Mus musculus Dvl1 – Segment polarity protein dishevelled homolog DVL-1 [P51141]

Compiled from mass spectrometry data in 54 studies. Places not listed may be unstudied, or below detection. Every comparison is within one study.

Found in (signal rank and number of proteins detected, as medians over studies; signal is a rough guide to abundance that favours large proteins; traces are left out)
  primary neurons [rank 2600 of 9200 (1 study)]
  podocytes [rank 2400 of 7400 (1 study)]
  round spermatids [rank 2500 of 6100 (2 studies, 1400 to 3500)]
  spermatogonia [rank 2800 of 7300 (1 study)]
  MIN6 cells [rank 3300 of 8300 (1 study)]
  testis [rank 3400 of 8400 (1 study)]
  prefrontal cortex [rank 3300 of 6300 (2 studies, 3200 to 3300)]
  muscle stem cells [rank 3500 of 6900 (1 study)]
  midbrain [rank 3000 of 5100 (1 study)]
  pancreas [rank 3900 of 7400 (2 studies, 3500 to 4400)]
  hippocampus [rank 3400 of 5500 (4 studies, 2400 to 4700)]
  spermatocytes [rank 3900 of 7000 (1 study)]
  hepatoma cells [rank 4400 of 8600 (1 study)]
  kidney [rank 4400 of 8600 (2 studies, 4300 to 4500)]
  lung fibroblasts [rank 4100 of 7100 (1 study)]
  glomeruli [rank 4800 of 9700 (1 study)]
  colon [rank 4300 of 7500 (1 study)]
  ML-1 cells [rank 4200 of 7100 (1 study)]
  glomerulus [rank 4300 of 7400 (2 studies, 3700 to 5000)]
  lung [rank 5000 of 9700 (1 study)]
  brain [rank 4900 of 9400 (3 studies, 4300 to 5000)]
  cortical neurons [rank 4800 of 8600 (1 study)]
  forebrain [rank 4800 of 7600 (1 study)]
  liver [rank 5200 of 8700 (4 studies, 3800 to 6100)]
  embryonic fibroblasts [rank 5100 of 7700 (5 studies, 3800 to 5200)]
  visceral adipose tissue [rank 5400 of 8700 (1 study)]
  striatum [rank 5100 of 7800 (3 studies, 2800 to 5200)]
  subcutaneous adipose tissue [rank 5400 of 8700 (1 study)]
  hippocampal neurons [rank 5300 of 8000 (1 study)]
  brown adipose tissue [rank 5400 of 7900 (1 study)]

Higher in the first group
  splenic CD23+ B cells from mice, purified and stimulated in vitro | TLR9 ligand added vs none, in Rock1 knockout B cells stimulated with anti-IgM and anti-CD40 | 1.4x (n=4)
  CD8+ T cells from wild-type mice | CD3/CD28 stimulation for 48 h vs not stimulated, Foxk1 knockout | 2x (n=4)
  quadriceps muscle of young mice | voluntary wheel running vs sedentary, female mice at ZT16 | 2.2x (n=3)
  sorted male germ cells from mouse testis | round spermatids vs late diplotene spermatocytes | 1.6x (n=3)

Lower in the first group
  splenic follicular B cells from mice, sorted and activated in culture with anti-IgM and IL-4 for 24 h | Myc knockout vs control | 3.7x (n=3)
  EpCAM+ colonic epithelial cells sorted from distal colon of C57BL/6 mice | wild-type C. rodentium-attached cells (6 dpi) vs uninfected | 1.9x (n=3)
  EpCAM+ colonic epithelial cells sorted from distal colon of C57BL/6 mice | CRM12 C. rodentium-attached cells (6 dpi) vs uninfected | 1.6x (n=3)
  sorted male germ cells from mouse testis | early pachytene vs zygotene spermatocytes | 1.5x (n=3)

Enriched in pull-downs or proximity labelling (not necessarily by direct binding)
  streptavidin pull-downs of V5-FZD4-BioID from mouse bEnd.3 brain endothelial cells vs streptavidin pull-downs of GFP-BioID from mouse bEnd.3 brain endothelial cells | FZD4-BioID pull-down vs GFP-BioID pull-down | 22x (n=2)
  anti-FLAG pull-downs from mouse C2C12 myotubes expressing FLAG-C18ORF25 vs anti-FLAG pull-downs from mouse C2C12 myotubes expressing FLAG-GFP | FLAG-C18ORF25 pull-down vs FLAG-GFP alone, basal state | 2.6x (n=4)
  streptavidin pull-downs of biotinylated proteins from cultured mouse embryonic cortical neurons | Myc-BirA*-TRIM9 deltaRING pull-down vs Myc-BirA* alone | 2.4x (n=2)
  streptavidin pull-downs from biotin-labelled mouse IMCD3 cells | cilia-targeted BioID2 vs BioID2 alone, both wild type | 2.3x (n=6, technical repeats)
  ChIP pull-downs of crosslinked chromatin from mouse liver | TRF2 ChIP vs IgG ChIP | quantified only in TRF2 ChIP (n=4)
  streptavidin pull-downs from somatosensory cortex of Tlx3-Cre mice (layer 5 IT neurons) | PSD-targeted TurboID vs no TurboID | quantified only in Tlx3 PSD (n=2)
  streptavidin pull-downs from somatosensory cortex of Sim1-Cre mice (layer 5 PT neurons) | PSD-targeted TurboID vs no TurboID | quantified only in Sim1 PSD (n=2)
  streptavidin pull-downs from testicular germ cells of mice injected with vehicle or biotin | TESMIN-BioID2 transgenic Tesmin knockout vs wild type, both biotin injected | quantified only in KO-BioID2 biotin (n=2)

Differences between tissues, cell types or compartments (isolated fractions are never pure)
  Mus musculus | kidney vs brain | 1.5x lower (n=2)

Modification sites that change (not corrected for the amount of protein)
  S194 phosphorylation (P51141): mouse NMuMG mammary epithelial cells stably expressing the indicated construct | full-length Fgfr2 overexpression vs GFP | 1.5x higher (n=4)
  Y17 phosphotyrosine (P51141): mouse NMuMG mammary epithelial cells stably expressing the indicated construct | Fgfr2 lacking exon 18 vs full-length Fgfr2 | quantified only in Fgfr2-dE18 (n=3)
  Y346 phosphotyrosine (P51141): mouse NMuMG mammary epithelial cells stably expressing the indicated construct | Fgfr2 lacking exon 18 vs full-length Fgfr2 | 3.2x higher (n=3)